== Arabidopsis thaliana psaJ, Photosystem I reaction center subunit IX ==

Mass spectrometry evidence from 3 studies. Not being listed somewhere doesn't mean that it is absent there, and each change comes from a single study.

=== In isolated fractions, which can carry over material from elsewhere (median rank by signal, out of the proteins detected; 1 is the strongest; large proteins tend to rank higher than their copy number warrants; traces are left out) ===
- shoot, thylakoids — rank 120 of 2600 (1 study)

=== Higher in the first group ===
- pNHP1 line vs wild type, in leaves of 28-day-old Arabidopsis thaliana plants: 2× (n=3)
- pNHP2 line vs wild type, in leaves of 28-day-old Arabidopsis thaliana plants: 2.4× (n=3)

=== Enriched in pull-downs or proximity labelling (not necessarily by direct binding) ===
- SWP73B-YFP pull-down vs YFP-only control, in anti-GFP pull-downs from three-week-old Arabidopsis thaliana plants: 5.1× (n=6)
- SWP73A-YFP pull-down vs YFP-only control, in anti-GFP pull-downs from three-week-old Arabidopsis thaliana plants: 3.2× (n=6)